CMPK2 – Cytidine/uridine monophosphate kinase 2 in Sus scrofa

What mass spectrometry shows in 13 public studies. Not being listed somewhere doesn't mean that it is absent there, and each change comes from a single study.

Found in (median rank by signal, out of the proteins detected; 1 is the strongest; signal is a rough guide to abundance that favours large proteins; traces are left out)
- peripheral blood mononuclear cells; #810 of 2800 (1 study)
- right ventricle; #1500 of 5000 (1 study)
- heart left ventricle; #1200 of 3500 (1 study)
- left ventricle; #1500 of 5000 (1 study)
- left atrium; #1700 of 5200 (1 study)
- lung; #1900 of 6100 (1 study)
- right atrium; #1700 of 5200 (1 study)
- jejunum (Sus scrofa domesticus with Porcine epidemic diarrhea virus); #860 of 1300 (1 study)
- endometrium; #1800 of 5100 (1 study)
- lung lower lobe; #1600 of 3200 (1 study)
- lung upper lobe; #1500 of 2900 (1 study)
- lung; #2000 of 4600 (1 study)
- jejunum; #1700 of 3500 (1 study)
- duodenum; #1700 of 3500 (1 study)
- distal colon; #1700 of 3200 (1 study)
- caudate nucleus; #2600 of 5100 (1 study)
- ileum; #2200 of 3300 (1 study)
- cerebral cortex; #2600 of 4600 (1 study)
- pancreas; #3300 of 6900 (1 study)
- liver; #3200 of 5600 (1 study)
- pituitary gland; #3700 of 6400 (1 study)

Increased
- born to hyperglycemic mothers vs born to normoglycemic mothers, in liver of 3-day-old wild-type piglets: 2.3x (n=9)